Dmel\CG8547 – Uncharacterized protein, isoform C, Drosophila melanogaster

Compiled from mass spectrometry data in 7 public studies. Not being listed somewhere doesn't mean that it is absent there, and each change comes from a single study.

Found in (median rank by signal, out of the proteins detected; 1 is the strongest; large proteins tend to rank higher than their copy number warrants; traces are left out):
• prepupa; #1100 of 6900 (1 study)
• head; #1100 of 5100 (2 studies, 890 to 1400)
• larva; #1200 of 5100 (2 studies, 710 to 1600)
• testis; #2500 of 5700 (1 study)

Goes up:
• P. entomophila infection (16 h) vs uninfected, in dissected guts of adult male Drosophila melanogaster: 1.5x (n=5)
• salm knockdown vs wild type, in indirect flight muscles of adult Drosophila melanogaster: 1.5x (n=2)

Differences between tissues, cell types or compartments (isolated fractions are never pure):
• jump muscle vs flight muscle, in Drosophila melanogaster: 1.5x higher (n=2)